Schizosaccharomyces pombe ssb1 (Replication factor A protein 1)

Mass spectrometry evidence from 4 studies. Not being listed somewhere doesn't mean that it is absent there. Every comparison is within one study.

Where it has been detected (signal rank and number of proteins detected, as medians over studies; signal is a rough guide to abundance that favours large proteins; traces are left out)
- cultured cells: #980 of 2400 (3 studies, 890 to 1000)

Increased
- thiamine (3 h, slp1 repression) vs no thiamine (3 h), in fission yeast p41-nmt1:slp1 cells grown in EMM: 2.9x (n=4)
- thiamine (4 h, slp1 repression) vs 0 h, in fission yeast p41-nmt1:slp1 cells grown in EMM: 3x (n=4)
- thiamine (5 h, slp1 repression) vs 0 h, in fission yeast p41-nmt1:slp1 cells grown in EMM: 2.9x (n=4)
- thiamine (6 h, slp1 repression) vs 0 h, in fission yeast p41-nmt1:slp1 cells grown in EMM: 2.8x (n=4)
- phosphate starvation for 12 h vs phosphate-replete medium, in culture medium of Schizosaccharomyces pombe cells grown in defined synthetic medium for 12 h: 3.1x (n=3)